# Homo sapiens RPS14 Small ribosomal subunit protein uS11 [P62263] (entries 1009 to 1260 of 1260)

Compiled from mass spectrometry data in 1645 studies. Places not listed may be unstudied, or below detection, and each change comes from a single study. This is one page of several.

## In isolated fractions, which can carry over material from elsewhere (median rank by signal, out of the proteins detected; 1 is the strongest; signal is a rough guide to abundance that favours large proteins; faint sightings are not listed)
HEK293 cells, soluble fraction: #330 of 4300 (1 study)
U2OS cells, SDS-insoluble fraction: #160 of 1000 (1 study)
A549 cells, nucleus: #200 of 1500 (1 study)
MIA PaCa-2 cells, membranes: #240 of 2300 (1 study)
coronary artery endothelial cells, nucleus: #180 of 1200 (1 study)
RPE1 cells, DNA-protein cross-links: #240 of 2200 (1 study)
MEG-01 cells, secretome: #250 of 2300 (1 study)
16HBE14o- cells, extracellular vesicles: #150 of 830 (1 study)
brain, extracellular matrix: #180 of 1200 (1 study)
K562 cells, extracellular vesicles: #230 of 1700 (2 studies, 160 to 290)
LoVo cells, extracellular vesicles: #250 of 2000 (1 study)
myoblasts, membranes: #310 of 3000 (1 study)
endothelial cells, soluble fraction: #130 of 530 (1 study)
Jurkat cells, nucleus: #260 of 1900 (1 study)
KE-37 cells, centrosomes: #330 of 3000 (1 study)
HUVEC, extracellular matrix deposit: #250 of 1700 (1 study)
skin fibroblasts, extracellular vesicles: #140 of 520 (1 study)
HaCaT cells, culture medium: #220 of 1300 (1 study)
HIPEC cells, extracellular vesicles (Homo sapiens with Human betaherpesvirus 5): #290 of 2300 (1 study)
KBM-7 cells, chromatin: #360 of 3200 (1 study)
breast cancer bone metastatic cells, Dact1 condensates: #210 of 1100 (1 study)
fibroblasts, organelles: #520 of 6700 (1 study)
iPSC-derived astrocytes, extracellular vesicles (Homo sapiens with JC polyomavirus): #390 of 3600 (1 study)
cardiac progenitor cells, extracellular vesicles: #190 of 880 (1 study)
iPSC-derived motor neurons, synaptosomes: #380 of 3300 (1 study)
neuroblastoma xenograft, plasma membrane: #430 of 4300 (1 study)
neuroblastoma tumoroids, culture medium: #230 of 1200 (1 study)
MRC-5 cells, membranes: #350 of 2800 (1 study)
SK-BR-3 cells, membranes: #330 of 2500 (1 study)
liver, low-speed pellet: #400 of 3600 (1 study)
K562 cells, mitochondria insoluble fraction: #350 of 2700 (1 study)
brain microvascular endothelial cells, extracellular vesicles: #320 of 2200 (2 studies, 280 to 360)
Jurkat cells, extracellular vesicles: #380 of 3100 (2 studies, 310 to 450)
prostate cancer cells, culture medium: #410 of 3600 (2 studies, 91 to 730)
HCT116 cells, membranes: #380 of 3100 (2 studies, 330 to 430)
fibroblasts, organelles (Homo sapiens with Murine respirovirus): #570 of 6700 (1 study)
lung, insoluble fraction: #260 of 1400 (1 study)
HIPEC cells, extracellular vesicles: #330 of 2200 (1 study)
PNT2 cells, membranes: #390 of 3000 (1 study)
trophectoderm stem cells, extracellular vesicles: #340 of 2300 (1 study)
MCF10A cells, extracellular vesicles: #330 of 2100 (1 study)
MDA-MB-231 cells, extracellular vesicles: #330 of 2000 (4 studies, 240 to 390)
HCT116 cells, mitochondria: #390 of 2700 (1 study)
MDS-L cells, nucleus: #380 of 2400 (1 study)
fetal cortex cerebroids, soluble ECM fraction: #410 of 2800 (1 study)
induced pluripotent stem cells, culture medium: #310 of 1600 (1 study)
U2OS cells, mitochondrial membranes: #480 of 3600 (1 study)
pancreatic stellate cells, cell surface: #330 of 1800 (1 study)
pancreatic stellate cells, culture medium: #370 of 2100 (1 study)
K562 cells, mitochondria soluble fraction: #380 of 2200 (1 study)
HEK293T cells, extracellular vesicles: #390 of 2300 (4 studies, 270 to 770)
HEK293 cells, culture medium: #410 of 2500 (1 study)
OMM2.5 cells, extracellular vesicles: #330 of 1600 (1 study)
HT-1197 cells, amyloid fraction: #310 of 1500 (1 study)
stomach, ultrafiltrate below 10 kDa: #340 of 1700 (1 study)
HEK293T cells, mitochondria: #440 of 2800 (3 studies, 210 to 680)
glioblastoma cells, mitochondria-associated membranes: #740 of 7500 (1 study)
pancreatic cancer cell lines, cell surface: #520 of 3600 (1 study)
KU812 cells, RNA-binding proteome: #320 of 1400 (1 study)
MIA PaCa-2 cells, cell surface: #320 of 1300 (1 study)
HAP1 cells, nucleus: #440 of 2400 (1 study)
PLB-985 cells, extracellular vesicles (Homo sapiens with Aspergillus fumigatus): #350 of 1500 (1 study)
HT-29 cells, extracellular vesicles: #440 of 2300 (1 study)
PANC-1 cells, cell surface: #350 of 1400 (1 study)
iPSC-derived cortical neurons, insoluble fraction: #520 of 3200 (1 study)
primary NK cells, extracellular vesicles: #380 of 1700 (1 study)
pancreatic cancer cells, culture medium: #340 of 1300 (1 study)
pancreatic cancer stem cells, culture medium: #350 of 1400 (1 study)
REH cells, nucleus: #350 of 1400 (1 study)
SiHa cells, cytoplasm: #440 of 2200 (1 study)
virions (Human betaherpesvirus 5 with Homo sapiens): #460 of 2300 (2 studies, 340 to 580)
ascites, extracellular vesicles: #370 of 1500 (1 study)
T47D cells, mitochondria: #440 of 2100 (1 study)
BJ fibroblasts, protein aggregates: #380 of 1500 (1 study)
THP-1 cells, culture medium: #440 of 2000 (1 study)
iPSC-derived astrocytes, extracellular vesicles: #610 of 3600 (1 study)
MOLM-14 cells, extracellular vesicles: #540 of 2800 (1 study)
RL95-2 cells, extracellular vesicles: #390 of 1400 (1 study)
MDA-MB-231 cells, mitochondria: #470 of 2100 (1 study)
PLB-985 cells, extracellular vesicles: #400 of 1500 (1 study)
Caco-2 cells, culture medium: #500 of 2200 (1 study)
P493-6 cells, membranes: #560 of 2700 (1 study)
LAPC-4 cells, extracellular vesicles: #810 of 5600 (1 study)
C91/PL cells, virions (Homo sapiens with Human T-lymphotropic virus 1): #510 of 2100 (1 study)
HL-60 cells, SMA-resistant membranes: #410 of 1400 (1 study)
SHEP21N cells, membranes: #640 of 3200 (1 study)
liver, RIPA-soluble fraction: #530 of 2200 (1 study)
MCF-12F cells, mitochondria: #520 of 2100 (1 study)
breast fibroblasts, extracellular vesicles: #500 of 1900 (1 study)
LNCaP cells, extracellular vesicles: #750 of 3800 (1 study)
HEK293T cells, lysosomes: #640 of 2700 (1 study)
HEK293 cells, mitochondria: #700 of 3100 (6 studies, 220 to 920)
fetal cortex cerebroids, cellular CHAPS-soluble fraction: #650 of 2700 (1 study)
fibroblasts, nucleus (Homo sapiens with Murine respirovirus): #1000 of 6600 (1 study)
angular gyrus, sarkosyl-insoluble fraction: #1100 of 7500 (1 study)
ARPE-19 cells, late endosomes: #630 of 2400 (1 study)
fibroblasts, nucleus: #1100 of 6600 (1 study)
ARPE-19 cells, early endosomes: #690 of 2600 (1 study)
COLO 205 cells, extracellular vesicles: #630 of 2100 (1 study)
RPE1 cells, chromatin: #930 of 4600 (1 study)
ASC52telo cells, extracellular vesicles: #850 of 3700 (1 study)
MIA PaCa-2 cells, culture medium: #710 of 2500 (1 study)
Huh7 cells, cytoplasm: #1100 of 5700 (1 study)
pancreatic ductal adenocarcinoma cells, secretome: #820 of 3100 (1 study)
colorectal cancer cell lines, culture medium: #980 of 4100 (1 study)
naive pluripotent stem cells, chromatin: #1200 of 5600 (1 study)
cancer-associated fibroblasts, culture medium: #990 of 4100 (1 study)
pancreatic cancer cell lines, culture medium: #1000 of 4100 (1 study)
Huh7 cells, nucleus: #1100 of 4200 (1 study)
lung cancer cell lines, culture medium: #1100 of 4100 (1 study)
fibroblasts, cytosol (Homo sapiens with Murine respirovirus): #1400 of 5900 (1 study)
fibroblasts, cytosol: #1500 of 6100 (1 study)
K562 cells, NP-40-soluble fraction: #1400 of 5400 (1 study)

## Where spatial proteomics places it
ribosome: Flp-In 293 cells, U2OS cells, SGBS adipocytes, THP-1 cells, iNeurons, CFBE41o- cells

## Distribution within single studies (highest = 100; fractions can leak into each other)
induced pluripotent stem cells 100, neural progenitor cells 70, cortical neurons 34
SU.86.86 cells 100, KYSE-270 cells 82, TT cells 55, COR-L24 cells 36
SK-BR-3 cells membranes 100, PNT2 cells membranes 88, Caco-2 cells membranes 29
fractions of trophectoderm stem cells: nanovesicles 100, whole 97, extracellular vesicles 35
pelvis 100, vertebra 80, skull 40
adipocytes 100, stromal vascular fraction 52, white adipose tissue 39
Panc 10.05 cells 100, MIA PaCa-2 cells 98, SW1990 cells 79, HPAC cells 75, down to PANC-1 cells 33
pancreatic stellate cells 100, PANC-1 and stellate cell co-culture 47, PANC-1 cells 38
bone marrow reticulocytes 100, reticulocytes 20
fractions of HEK293T cells: microsomes 100, REEP5-positive ER membrane vesicles 30, whole 19
fractions of HEK293T cells: microsomes 100, whole 23, SEC61b-positive ER membrane vesicles 16

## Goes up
chronic granulomatous disease vs healthy, in purified blood neutrophil granulocytes from humans: 1.6x (n=5)
7 days storage vs immediate processing, citrate tube, in large extracellular vesicles isolated from blood plasma of healthy adults: 11x (n=3)
bone marrow (immature) reticulocytes vs circulating reticulocytes, in human bone marrow reticulocytes vs human circulating reticulocytes isolated from peripheral blood: 4.8x (n=4)
triple-negative breast tumor vs matched adjacent non-tumor tissue, in surgically resected breast tissue from patients with triple-negative breast cancer: 1.9x (n=9)
HNF4A DNA-binding domain deletion vs wild type, at day 16, in immature hepatocytes (day 16 of differentiation) derived from human embryonic stem cells: 1.7x (n=4)
Crohn's disease vs healthy control, in intestinal biopsies (ileum or colon) from newly diagnosed, treatment-naive patients and healthy controls: 1.6x (n=67)
JC polyomavirus infection (day 14) vs mock infection, in small extracellular vesicles from the supernatant of human iPSC-derived astrocytes: 1.6x (n=4)
JC polyomavirus infection (day 21) vs mock infection, in small extracellular vesicles from the supernatant of human iPSC-derived astrocytes: 2.2x (n=4)
JC polyomavirus infection (day 28) vs mock infection, in small extracellular vesicles from the supernatant of human iPSC-derived astrocytes: 2x (n=4)
TNFα and IL-1β stimulation (14 days) vs unstimulated, in small extracellular vesicles from the supernatant of human iPSC-derived astrocytes: 1.7x (n=5)
classical Hodgkin lymphoma cells vs small lymphocytic lymphoma cells, in laser-microdissected cells from FFPE lymph node tissue of a patient with composite lymphoma: 2.3x (n=4, technical repeats)
stimulation (anti-CD3/CD28, IL-12, IL-18, 18 h) vs IL-2 only, in IL-2 expanded human MAIT cells isolated from blood and cultured: 1.5x (n=4)
formalin-fixed paraffin-embedded vs fresh frozen preservation, in WHO grade I meningioma tumour tissue from patients: 3.6x (n=8)
cisplatin-induced drug-resistant cells vs parental, in single human PC3 prostate cancer cells: 3.1x (n=72)
48 h after enzymatic dissociation vs undissociated monolayer, in human induced pluripotent stem cell-derived retinal pigment epithelium monolayers: 1.4x (n=3)
Nutlin-3a (24 h) vs DMSO, in parental cells, in human U2OS osteosarcoma cells: 1.6x (n=10)

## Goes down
term vs second trimester gestation, in extracellular vesicles isolated from human amniotic fluid: 1.6x (n=6)
prototypic OROV BeAn infection vs mock, in brain organoids derived from human induced pluripotent stem cells: 2x (n=3)
TWS119 (7 µmol/L) vs DMSO, in chronically stimulated human primary CD8+ T cells expanded in culture: 3.5x (n=3)
day 25 vs day 0 of differentiation, in human cerebral organoids derived from stem cells: 1.5x (n=4)
day 43 vs day 0 of differentiation, in human cerebral organoids derived from stem cells: 1.6x (n=4)
day 70 vs day 0 of differentiation, in human cerebral organoids derived from stem cells: 1.8x (n=4)
day 120 vs day 0 of differentiation, in human cerebral organoids derived from stem cells: 1.7x (n=4)
neurons vs neural progenitor cells, in cortical neurons differentiated from human induced pluripotent stem cells vs neural progenitor cells differentiated from human induced pluripotent stem cells: 1.8x (n=6)
cortical organoids (IDMA medium) vs undifferentiated iPSCs, in 10-week cortical organoids differentiated from human induced pluripotent stem cells vs human induced pluripotent stem cells (UCLiOO017-A-1 line): 2.6x (n=3)
cortical organoids (BrainPhys medium) vs undifferentiated iPSCs, in 10-week cortical organoids differentiated from human induced pluripotent stem cells vs human induced pluripotent stem cells (UCLiOO017-A-1 line): 2.5x (n=3)
FBL knockdown vs scrambled control, 96 h, in cultured human cells: 1.4x (n=3)
STM METTL3 inhibitor vs DMSO, in cultured human cells: 1.3x (n=4)
conversion into adipocyte-like cells vs non-converted fibroblasts, in normal human dermal fibroblasts cultured in vitro: 1.6x (n=6)
14 days of differentiation (PBS) vs undifferentiated, in human neural stem cells differentiated in culture for 14 days vs human neural stem cells in culture: 2x (n=3)
30 days of differentiation vs undifferentiated stem cells, in human neocortex-derived neuroepithelial stem cell cultures: 1.8x (n=3)
60 days of differentiation vs undifferentiated stem cells, in human neocortex-derived neuroepithelial stem cell cultures: 1.8x (n=3)
90 days of differentiation vs undifferentiated stem cells, in human neocortex-derived neuroepithelial stem cell cultures: 2x (n=3)
120 days of differentiation vs undifferentiated stem cells, in human neocortex-derived neuroepithelial stem cell cultures: 1.8x (n=2)
embryoid body differentiation vs undifferentiated stem cells, in embryoid bodies differentiated from human HS980 embryonic stem cells vs human HS980 embryonic stem cells: 1.3x (n=3)
neoplastic parenchyma vs histologically healthy acinar parenchyma, in microdissected parenchymal regions of pancreas from pancreatic ductal adenocarcinoma patients: 1.7x (n=9)
YRDC knockdown vs control knockdown, both in high threonine medium, in human GSC456 glioblastoma stem cells: 1.4x (n=4)
heat shock vs control, in crude chromatin fraction of human HEK293 cells: 1.5x (n=3)
day 12 of hepatogenic differentiation vs day 0 undifferentiated, in human induced pluripotent stem cells undergoing hepatogenic differentiation: 2.4x (n=4)
day 12 of HC3X differentiation vs day 0 undifferentiated, in human induced pluripotent stem cells undergoing hepatogenic differentiation: 2.4x (n=4)
day 20 of HC3X differentiation vs day 0 undifferentiated, in human induced pluripotent stem cells undergoing hepatogenic differentiation: 2.9x (n=4)
tangle-bearing neurons from Alzheimer's disease vs control neurons, in laser-microdissected hippocampal neurons (CA1 and subiculum) from post-mortem human brain: 1.8x (n=11)
LYN knockout vs wild type, in secreted proteins in serum-free conditioned medium of human HS-5 bone marrow stromal cells: quantified only in LYN WT (n=3)
ionizing radiation-induced senescence vs proliferating cells, in human hTERT RPE-1 retinal pigment epithelial cells: 1.7x (n=4)
poliovirus (3 h) vs mock, in polysomes isolated from human Huh7 cells: 3.9x (n=3)
poliovirus (4 h) vs mock, in polysomes isolated from human Huh7 cells: 2.5x (n=3)
day 7 vs day 0 of differentiation, in human imBMEP-A immortalized bone marrow erythroid progenitor cells: 2.3x (n=8)
induced hepatocytes vs iPSCs, both control, in induced hepatocytes differentiated from human iPSCs in culture vs human induced pluripotent stem cells: 2x (n=5)
day 2 vs day 0 of neuronal differentiation, in H9 human embryonic stem cells differentiating into induced neurons by NGN2 induction: 1.6x (n=2)
day 4 vs day 0 of neuronal differentiation, in H9 human embryonic stem cells differentiating into induced neurons by NGN2 induction: 1.9x (n=2)
day 6 vs day 0 of neuronal differentiation, in H9 human embryonic stem cells differentiating into induced neurons by NGN2 induction: 2x (n=2)
day 8 vs day 0 of neuronal differentiation, in H9 human embryonic stem cells differentiating into induced neurons by NGN2 induction: 2x (n=2); this study has 2 more such comparisons
9 days of differentiation vs undifferentiated iPSCs, in human iPSC-derived NGN2-induced glial-free excitatory neurons (igNeurons) differentiated from iPSCs: 3.4x (n=3)
day 40 neurons vs undifferentiated iPSCs, in human iPSC-derived NGN2-induced glial-free excitatory neurons (igNeurons) differentiated from iPSCs: 5.1x (n=3)
day 7 of neuronal induction vs undifferentiated iPSCs, in human iPSC-derived cells carrying doxycycline-inducible NGN2, cultured feeder-free: 1.7x (n=3)
day 14 of neuronal induction vs undifferentiated iPSCs, in human iPSC-derived cells carrying doxycycline-inducible NGN2, cultured feeder-free: 1.6x (n=3)
day 17 of differentiation vs day 0, in human induced pluripotent stem cells differentiated into keratinocytes in culture: 1.8x (n=5)
day 10 of neuronal differentiation vs undifferentiated iPSCs, in human KOLF2.1J iPSCs differentiated into neurons in culture: 1.8x (n=5)
day 14 of neuronal differentiation vs undifferentiated iPSCs, in human KOLF2.1J iPSCs differentiated into neurons in culture: 1.7x (n=5)
day 21 of neuronal differentiation vs undifferentiated iPSCs, in human KOLF2.1J iPSCs differentiated into neurons in culture: 1.9x (n=5)
day 28 of neuronal differentiation vs undifferentiated iPSCs, in human KOLF2.1J iPSCs differentiated into neurons in culture: 1.7x (n=5)
day 5 vs day 0 of doxycycline-induced NGN3 differentiation, in human NGN3-inducible iPSC-derived neurons (NGN3m line) differentiated in culture: 2.1x (n=3)
day 13 of differentiation vs day 0 iPSCs, in human Ff-I01 iPSCs differentiated into hepatocyte-like cells in 2D culture: 1.5x (n=3)
day 17 of differentiation vs day 0 iPSCs, in human Ff-I01 iPSCs differentiated into hepatocyte-like cells in 2D culture: 1.5x (n=2)
apical-out suspension culture vs Matrigel culture, both in differentiation medium for 6 days, in human jejunal enteroids derived from adult stem cells: 1.8x (n=4)
PMA vs untreated, in SNORD127-inactivated cells, in human K562 cells with SNORD127 gene inactivated: 1.5x (n=3)
differentiation day 2 (48 h) vs proliferating myoblasts (day -1), in immortalized human KM155C25 skeletal muscle satellite cells: 1.4x (n=3)
differentiation day 3 (72 h) vs proliferating myoblasts (day -1), in immortalized human KM155C25 skeletal muscle satellite cells: 1.5x (n=3)
differentiation day 4 (96 h) vs proliferating myoblasts (day -1), in immortalized human KM155C25 skeletal muscle satellite cells: 1.6x (n=3)
compound T (48 h) vs DMSO, in human LNCaP cells: 1.5x (n=3)
day 15 of differentiation vs day 0, wild type, in human LUHMES cells differentiated towards neurons in culture: 2.9x (n=3)
palbociclib (7 days) vs DMSO, in serum-containing medium, in human MDA-MB-231 breast cancer cells: 1.7x (n=2)
day 21 neural stem cells vs day 0 iPSCs, in 3D neural stem cell spheroids derived from human SBAD2 iPSCs by neural induction vs human SBAD2 induced pluripotent stem cells: 2.1x (n=5)
BCL2 inhibitor (72 h) vs DMSO, in human high-grade serous ovarian cancer cells: 1.6x (n=3)
MEK inhibitor (72 h) vs DMSO, in human high-grade serous ovarian cancer cells: 1.5x (n=3)
acinar cell carcinoma vs normal, in formalin-fixed paraffin-embedded pancreas tissue from people: 2x (n=9)
pancreatoblastoma vs normal, in formalin-fixed paraffin-embedded pancreas tissue from people: 1.7x (n=9)
pancreatic ductal adenocarcinoma vs normal, in formalin-fixed paraffin-embedded pancreas tissue from people: 2.9x (n=9)
5 uM brequinar (24 h) vs DMSO, in human PaTu-8988T pancreatic cancer cells: 1.5x (n=3)
day 8 vs day 0 of neuronal induction, 2D culture, in human ReNcell neural stem cells differentiated into neurons: 1.4x (n=2)
day 18 vs day 0 of neuronal induction, 2D culture, in human ReNcell neural stem cells differentiated into neurons: 1.5x (n=2)
differentiated vs undifferentiated, wild type, in human SH-SY5Y neuroblastoma cells: 1.6x (n=3)
retinoic acid in 10% FBS for 6 days vs undifferentiated, in human SH-SY5Y neuroblastoma cells: 1.7x (n=3)
retinoic acid then retinoic acid plus TPA in 10% FBS for 6 days vs undifferentiated, in human SH-SY5Y neuroblastoma cells: 2x (n=3)
retinoic acid in 3% FBS for 6 days vs undifferentiated, in human SH-SY5Y neuroblastoma cells: 1.9x (n=3)
retinoic acid then retinoic acid plus TPA in 3% FBS for 6 days vs undifferentiated, in human SH-SY5Y neuroblastoma cells: 1.5x (n=3)
periprosthetic joint infection vs non-infectious arthroplasty failure, in sonicate fluid from arthroplasty components removed at revision surgery from people: 1.8x (n=24)
oxaliplatin vs untreated, both with OGT knockdown, in human SW620 colorectal cancer cells: 3.1x (n=3)
M1 polarisation (IFN-γ and LPS) vs unpolarised M0, in serum-free conditioned medium from PMA-differentiated human THP-1 macrophages: 1.8x (n=3)
severe obesity vs non-obese controls, in visceral abdominal adipose tissue of adults: 1.6x (n=16)

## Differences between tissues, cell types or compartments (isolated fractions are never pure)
primary adipocytes vs stromal vascular fraction, in Homo sapiens: 1.8x higher (n=7)
P1 subpopulation vs unfractionated bulk sEVs, in Homo sapiens cardiac progenitor cells extracellular vesicles: 1.9x lower (n=4)
nucleus vs cytosol, resting cells, in Homo sapiens CD4+ T cells: 2.8x lower (n=3)
membrane/organelle fraction vs cytosol, resting cells, in Homo sapiens CD4+ T cells: 2.7x lower (n=3)
nucleus vs cytoplasm in mock-infected cells, in Homo sapiens cultured cells: 2.6x higher (n=4)
cultured fibroblasts vs cultured keratinocytes, in Homo sapiens: 1.8x higher (n=5)
supermeres vs extracellular vesicle pellet, 2D culture, in conditioned medium of human DiFi colorectal cancer cells: 2.7x lower (n=3)
exomeres vs extracellular vesicle pellet, 3D culture, in conditioned medium of human DiFi colorectal cancer cells: 3.2x lower (n=3)
supermeres vs extracellular vesicle pellet, 3D culture, in conditioned medium of human DiFi colorectal cancer cells: quantified only in EV pellet 3D (n=3)
microsomes vs cell lysate, in human HEK293T cells expressing cleavable epitope-tagged REEP5: 4.6x higher (n=3)
microsomes vs cell lysate, in human HEK293T cells expressing cleavable epitope-tagged SEC61b: 4.2x higher (n=3)
30,000 g pellet vs 10,000 g pellet, in extracellular vesicles from conditioned medium of human Jurkat cells: 1.7x lower (n=3)
100,000 g pellet vs 10,000 g pellet, in extracellular vesicles from conditioned medium of human Jurkat cells: 2.1x lower (n=3)
liver sinusoidal endothelial cells vs hepatocytes, in Homo sapiens: 1.6x lower (n=3)
low-density vs normal-density neutrophils, both from G-CSF-treated donors, in Homo sapiens: 2.2x higher (n=6)
blood vessels vs alveoli, in laser-microdissected formalin-fixed paraffin-embedded lung sections from people with idiopathic pulmonary fibrosis: 2.9x higher (n=3)
extracellular vesicle fraction vs soluble factor fraction, in serum-free conditioned medium of human MRC5 lung fibroblasts: 3.2x higher (n=5)
islets vs exocrine tissue, non-pregnant, in Homo sapiens: 2.4x lower (n=6)
skull vs pelvis, in Homo sapiens: 2.5x lower (n=15)
skull vs vertebra, in Homo sapiens: 2x lower (n=15)
small extracellular vesicles vs cell lysate, in human SW480 colorectal cancer cells: 7.1x lower (n=3)
large extracellular vesicles vs cell lysate, in human SW480 colorectal cancer cells: 4.9x lower (n=3)
small membrane-bound remnants vs cell lysate, in human SW480 colorectal cancer cells: 1.8x lower (n=3)
large extracellular vesicles vs cell lysate, in human SW620 colorectal cancer cells: 8x lower (n=3)
extracellular vesicles vs whole cell lysate, in Homo sapiens trophectoderm stem cells: 2.4x lower (n=6)

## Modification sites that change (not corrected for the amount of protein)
S137 phosphorylation (P62263): vvDD-IL2 vaccinia virus infection vs mock, in human PANC-1 pancreatic carcinoma cells: 2.9x higher (n=4)
S139 phosphorylation (P62263): 10% serum (10 min) vs untreated, in human HaCaT cells: 22x lower (n=4)
S139 phosphorylation (P62263): activation for 6 h vs unstimulated, in human Jurkat T cells: 1.7x higher (n=3)
S139 phosphorylation (P62263): USP7 inhibitor (2 h) vs untreated, in human retinal pigment epithelial cells: 1.5x higher (n=3)
S139 phosphorylation (P62263): USP7 inhibitor (4 h) vs untreated, in human retinal pigment epithelial cells: 1.9x higher (n=2)
S139 phosphorylation (P62263): okadaic acid vs untreated, in human retinal pigment epithelial cells: 1.5x higher (n=3)
S139 phosphorylation (P62263): DYRK1B-SFB overexpression (doxycycline, 36 h) vs DYRK1B control line, in human RPE1 epithelial cells: 1.4x higher (n=2)
S139 phosphorylation (P62263): DYRK1A(WT)-SFB overexpression vs parental, in human RPE-1 retinal pigment epithelial cells: 1.4x lower (n=4)
Y72 tyrosine phosphorylation (P62263): CSK inhibitor (120 min) vs DMSO, in human HBL1 B-cell lymphoma cells: 1.6x higher (n=3)
Y72 phosphotyrosine (P62263): BTK L528W vs wild-type BTK, both DMSO-treated, in human TMD8 lymphoma cells expressing BTK: 1.6x lower (n=2)
Y72 phosphotyrosine (P62263): pirtobrutinib vs DMSO in wild-type BTK cells, in human TMD8 lymphoma cells expressing BTK: 1.6x lower (n=2)
Y72 phosphotyrosine (P62263): pirtobrutinib vs DMSO in BTK L528W cells, in human TMD8 lymphoma cells expressing BTK: 1.8x lower (n=3)